## TG 18:2_18:2_18:1

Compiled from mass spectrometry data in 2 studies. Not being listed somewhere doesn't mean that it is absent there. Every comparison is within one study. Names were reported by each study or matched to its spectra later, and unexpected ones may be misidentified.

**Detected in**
feces (Homo sapiens); 1 study
lung (Mus musculus); 1 study
lung (Mus musculus with Mycobacterium tuberculosis); 1 study

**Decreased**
12 weeks after Mycobacterium tuberculosis infection vs uninfected — lung of adult female BALB/c mice — 2.5× (n=5)